# Cope, Coatomer subunit epsilon in Rattus norvegicus [G3V8Q1]

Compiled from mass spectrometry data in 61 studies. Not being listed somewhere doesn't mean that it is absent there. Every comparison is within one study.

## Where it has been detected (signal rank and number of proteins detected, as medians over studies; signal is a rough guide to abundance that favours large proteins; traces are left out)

- prostate | rank 160 of 3900 (1 study)
- cardiac fibroblasts | rank 360 of 2800 (1 study)
- astrocytes | rank 620 of 3700 (1 study)
- PC12 cells | rank 740 of 3700 (2 studies, 380 to 1100)
- thymus | rank 770 of 3800 (1 study)
- lung | rank 1100 of 7600 (2 studies, 960 to 1300)
- ovary | rank 760 of 2400 (1 study)
- primitive heart tube | rank 1300 of 7100 (1 study)
- cardiomyocytes | rank 1000 of 4200 (2 studies, 530 to 1600)
- INS-1E cells | rank 1300 of 6300 (2 studies, 1300 to 1400)
- cochlea | rank 790 of 2000 (1 study)
- liver | rank 1100 of 3600 (8 studies, middle half 940 to 1200)
- kidney | rank 1400 of 6200 (4 studies, 1300 to 2700)
- RCS cells | rank 1000 of 3400 (1 study)
- heart primordium | rank 1500 of 7200 (1 study)
- colon | rank 800 of 1800 (1 study)
- INS-1 cells | rank 1400 of 5000 (1 study)
- NR8383 cells | rank 1600 of 6000 (1 study)
- glomerulus | rank 1600 of 6200 (1 study)
- testis | rank 1400 of 4400 (2 studies, 1200 to 1500)
- cultured neuronal cells | rank 1700 of 6300 (1 study)
- frontal cortex | rank 1500 of 4800 (1 study)
- bone marrow mesenchymal stromal cells | rank 1900 of 7300 (1 study)
- kidney tubules | rank 1800 of 5900 (1 study)
- skeletal muscle | rank 1400 of 3400 (1 study)
- primary hepatocytes | rank 1100 of 2200 (1 study)
- cortical neurons | rank 1700 of 4700 (1 study)
- atrial cardiomyocytes | rank 1700 of 4400 (1 study)
- hippocampus | rank 2100 of 6400 (4 studies, 1600 to 2400)
- neurointermediate lobe of pituitary | rank 2200 of 7400 (2 studies, 2200 to 2300)
- oligodendrocyte precursor cells | rank 1600 of 3400 (1 study)
- submandibular gland | rank 1800 of 4700 (1 study)
- Sertoli cells | rank 1800 of 4400 (1 study)
- left atrium | rank 2100 of 5600 (1 study)
- spinal cord | rank 2400 of 6700 (2 studies, 1500 to 3200)
- right atrium | rank 2300 of 5700 (1 study)
- R28 cells | rank 2100 of 4200 (1 study)
- heart left ventricle | rank 1800 of 3300 (2 studies, 1800 to 1900)
- medial amygdala | rank 2200 of 4500 (1 study)
- cardiomyocyte-neuron co-culture | rank 1600 of 2500 (1 study)
- brain | rank 2200 of 3600 (4 studies, 1600 to 2700)
- right ventricle | rank 2700 of 5300 (1 study)
- left ventricle | rank 2800 of 5400 (1 study)
- heart | rank 2600 of 4600 (5 studies, 2400 to 3400)
- cerebellum molecular layer | rank 3300 of 5100 (1 study)
- nucleus accumbens | rank 3500 of 5900 (2 studies, 3000 to 4000)

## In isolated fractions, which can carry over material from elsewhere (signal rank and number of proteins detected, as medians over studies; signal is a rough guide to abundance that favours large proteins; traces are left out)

- INS-1E cells, membranes | rank 500 of 9300 (1 study)
- liver, microsomes | rank 800 of 5400 (1 study)
- INS-1E cells, nucleus | rank 2600 of 9300 (1 study)

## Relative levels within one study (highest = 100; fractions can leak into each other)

- fractions of INS-1E cells: membranes 100, whole 34, nucleus 13, cytoplasm 4

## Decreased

- membrane-enriched fraction of rat L6 myoblast cell line differentiated into myotubes; 7-day myotubes vs undifferentiated myoblasts: 1.5× (n=3)

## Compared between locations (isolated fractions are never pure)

- Rattus norvegicus INS-1E cells; cytoplasm vs total lysate: 8.5× lower (n=3)
- Rattus norvegicus INS-1E cells; membrane fraction vs total lysate: 2.5× higher (n=3)
- Rattus norvegicus INS-1E cells; nucleus vs total lysate: 2.5× lower (n=3)
- heart tissue of rats; left atrium vs left ventricle: 1.8× higher (n=3)